# Rattus norvegicus Lrrc8e Volume-regulated anion channel subunit LRRC8E

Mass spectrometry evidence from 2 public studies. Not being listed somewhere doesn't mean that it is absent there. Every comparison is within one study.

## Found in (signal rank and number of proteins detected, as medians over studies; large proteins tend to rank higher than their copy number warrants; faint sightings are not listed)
prostate | #2200 of 3900 (1 study)

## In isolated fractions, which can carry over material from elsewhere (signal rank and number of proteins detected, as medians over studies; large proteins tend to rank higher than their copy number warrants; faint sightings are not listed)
L6 myoblasts, membranes | #1100 of 6200 (1 study)

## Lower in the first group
1 day of differentiation vs undifferentiated myoblasts [membrane-enriched fraction of rat L6 myoblast cell line differentiated into myotubes]: 1.6-fold (n=3)
3 days of differentiation vs undifferentiated myoblasts [membrane-enriched fraction of rat L6 myoblast cell line differentiated into myotubes]: 2.7-fold (n=3)
7-day myotubes vs undifferentiated myoblasts [membrane-enriched fraction of rat L6 myoblast cell line differentiated into myotubes]: 4.1-fold (n=3)